== IDP ==

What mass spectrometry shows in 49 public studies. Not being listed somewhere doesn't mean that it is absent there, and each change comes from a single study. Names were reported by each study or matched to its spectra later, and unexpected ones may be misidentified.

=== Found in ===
blood plasma (Homo sapiens) [7 studies]
infected red blood cells (Plasmodium falciparum with Homo sapiens) [7 studies]
blood plasma (Mus musculus) [4 studies]
red blood cells (Homo sapiens) [3 studies]
liver (Mus musculus) [3 studies]
pancreas (Homo sapiens) [2 studies]
quadriceps muscle (Mus musculus) [2 studies]
lung (Mus musculus) [2 studies]
cultured cells (Saccharomyces cerevisiae) [2 studies]
liver (Danio rerio) [1 study]
pancreatic cyst fluid (Homo sapiens) [1 study]
cord blood plasma (Homo sapiens) [1 study]
cerebrospinal fluid (Homo sapiens) [1 study]
blood serum (Homo sapiens) [1 study]
MIA PaCa-2 cells (Homo sapiens) [1 study]
blood (Homo sapiens) [1 study]
platelets (Homo sapiens) [1 study]
A-498 cells (Homo sapiens) [1 study]
UMRC-2 cells (Homo sapiens) [1 study]
UMRC-6 cells (Homo sapiens) [1 study]
MDA-MB-231 cells (Homo sapiens) [1 study]
PC-3 cells (Homo sapiens) [1 study]
placenta (Mus musculus) [1 study]
peritoneal macrophages (Mus musculus) [1 study]
peritoneal macrophages (Mus musculus with Homo sapiens) [1 study]
skeletal muscle (upper arm) (Mus musculus) [1 study]
hematopoietic stem and progenitor cells (Mus musculus) [1 study]
tumor-associated myeloid cells (Mus musculus) [1 study]
blood CD8+ T cells (Mus musculus) [1 study]
spleen macrophages (Mus musculus) [1 study]
liver macrophages (Mus musculus) [1 study]
bladder (Mus musculus) [1 study]
brain (Mus musculus) [1 study]
heart (Mus musculus) [1 study]
kidney (Mus musculus) [1 study]
pancreas (Mus musculus) [1 study]
spleen (Mus musculus) [1 study]
thymus (Mus musculus) [1 study]
tongue (Mus musculus) [1 study]
bone marrow-derived macrophages (Mus musculus) [1 study]
bone marrow-derived macrophages (Mus musculus with Escherichia coli) [1 study]
extensor digitorum longus muscle (Mus musculus) [1 study]
soleus muscle (Mus musculus) [1 study]
skeletal muscle (Mus musculus) [1 study]
cultured cells (Plasmodium falciparum) [1 study]
infected red blood cells (Plasmodium falciparum) [1 study]
amniotic fluid (Rattus norvegicus) [1 study]
blood plasma (Tamiasciurus hudsonicus) [1 study]

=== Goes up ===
SAM1 SAM2 double-knockout Saccharomyces cerevisiae cells (CEN.PK); 4 h after SAM withdrawal vs 0 h: 2.6× (n=3)
SAM1 SAM2 double-knockout Saccharomyces cerevisiae cells (CEN.PK); 6 h after SAM withdrawal vs 0 h: 5.4× (n=3)
SAM1 SAM2 double-knockout Saccharomyces cerevisiae cells (CEN.PK); 15 h after SAM withdrawal vs 0 h: 5.8× (n=3)

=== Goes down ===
blood plasma of mice; 8 Gy irradiation vs not irradiated, saline-infused: 2.2× (n=4)
blood plasma of mice; 11 Gy irradiation vs not irradiated, saline-infused: 1.8× (n=4)
blood plasma of mice; 8 Gy irradiation vs not irradiated, iron-loaded: 2.1× (n=5)
blood plasma of mice; 11 Gy irradiation vs not irradiated, iron-loaded: 2.1× (n=5)
heart of male C57BL/6NCrl mice; 24-month-old vs 3-month-old: 1.6× (n=7)
leukodepleted packed red blood cells from healthy adult donors in ACD-A/AS-3 additive solution, cold-stored; 42 days of cold storage vs 1 day: 2.5× (n=6)